== Sus scrofa UBE2N (UBC core domain-containing protein) ==

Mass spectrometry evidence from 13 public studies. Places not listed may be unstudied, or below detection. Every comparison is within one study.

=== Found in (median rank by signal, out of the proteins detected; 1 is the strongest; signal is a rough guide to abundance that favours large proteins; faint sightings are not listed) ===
peripheral blood mononuclear cells  rank 200 of 2800 (1 study)
lung  rank 260 of 4600 (1 study)
liver  rank 310 of 5600 (1 study)
skeletal muscle  rank 170 of 780 (1 study)
lung  rank 340 of 2400 (1 study)
airway leukocytes  rank 380 of 2400 (1 study)
lung lower lobe  rank 470 of 3200 (1 study)
artery  rank 400 of 2100 (1 study)
lung upper lobe  rank 500 of 2900 (1 study)
articular cartilage  rank 230 of 520 (1 study)
heart left ventricle  rank 510 of 1300 (1 study)
breast  rank 690 of 2200 (1 study)
skeletal muscle  rank 410 of 730 (1 study)
endometrium  rank 1700 of 5100 (1 study)
kidney  rank 1400 of 3300 (1 study)
granulosa cells  rank 1600 of 4300 (1 study)
IPEC-J2 cells (Sus scrofa with Salmonella enterica)  rank 1300 of 2100 (1 study)

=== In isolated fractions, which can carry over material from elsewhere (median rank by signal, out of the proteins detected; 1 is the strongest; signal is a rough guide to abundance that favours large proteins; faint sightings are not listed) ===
artery, decellularized extracellular matrix  rank 460 of 2400 (1 study)